## T-complex protein 1 subunit gamma (CCT3), Bos taurus

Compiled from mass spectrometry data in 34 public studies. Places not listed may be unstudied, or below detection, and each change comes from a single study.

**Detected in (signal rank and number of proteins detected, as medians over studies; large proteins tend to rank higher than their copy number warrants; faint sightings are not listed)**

  MDBK cells  rank 72 of 3100 (1 study)
  MDBK cells (Bos taurus with Caprine alphaherpesvirus 1)  rank 74 of 3100 (1 study)
  embryo  rank 93 of 1700 (1 study)
  8-12 cell embryo  rank 94 of 1600 (1 study)
  arcuate nucleus  rank 160 of 4300 (1 study)
  rumen epithelium  rank 140 of 3000 (1 study)
  granulosa cells  rank 160 of 4100 (1 study)
  blastocyst  rank 140 of 2200 (2 studies, 130 to 160)
  anterior pituitary  rank 210 of 3800 (1 study)
  4-6 cell embryo  rank 140 of 1600 (1 study)
  endometrial epithelial cells  rank 140 of 1700 (1 study)
  kidney  rank 380 of 5200 (1 study)
  cerebral cortex  rank 200 of 1200 (1 study)
  peripheral blood lymphocytes  rank 260 of 1900 (1 study)
  testis  rank 400 of 4400 (1 study)
  sperm  rank 260 of 1700 (3 studies, 220 to 330)
  milk somatic cells  rank 250 of 1500 (1 study)
  corpus luteum  rank 300 of 1700 (1 study)
  oocytes  rank 200 of 700 (2 studies, 170 to 240)
  cumulus cells  rank 360 of 2100 (1 study)
  myoblasts  rank 560 of 4800 (1 study)
  blood serum  rank 200 of 400 (1 study)
  soft palate epithelial cells (Bos taurus with Foot-and-mouth disease virus)  rank 630 of 2400 (1 study)
  submandibular gland  rank 790 of 3100 (1 study)
  skeletal muscle  rank 480 of 940 (1 study)

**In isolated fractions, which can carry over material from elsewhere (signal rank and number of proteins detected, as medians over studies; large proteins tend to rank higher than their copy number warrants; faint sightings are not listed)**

  BL20 cells, extracellular vesicles (Bos taurus with Theileria annulata)  rank 62 of 810 (1 study)
  lens cortex, insoluble fraction  rank 92 of 1200 (1 study)
  seminal plasma, extracellular vesicles  rank 160 of 1800 (1 study)
  fetal bovine serum, small extracellular vesicles  rank 160 of 800 (1 study)
  ovarian medulla, decellularized extracellular matrix  rank 360 of 2200 (1 study)
  liver, membranes  rank 270 of 1000 (1 study)
  ovarian cortex, decellularized extracellular matrix  rank 410 of 1900 (1 study)
  oviduct, decellularized extracellular matrix  rank 480 of 2500 (1 study)
  uterine fluid, extracellular vesicles  rank 400 of 1600 (2 studies, 250 to 560)
  rod outer segments, membranes  rank 570 of 2900 (1 study)
  endometrium, decellularized extracellular matrix  rank 480 of 1900 (1 study)

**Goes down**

  corpus luteum of German Fleckvieh dairy cows; estrous cycle day 8-12 vs day 5-7: 1.6x (n=8)
  primary bovine myoblast lines derived from skeletal muscle and expanded in culture; conventional differentiation medium vs undifferentiated myoblasts in myoblast medium: 1.5x (n=2)

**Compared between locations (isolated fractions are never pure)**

  soluble fraction of lens cortex fiber cells from bovine lenses; outer cortex region 2 vs inner cortex: 1.5x lower (n=4)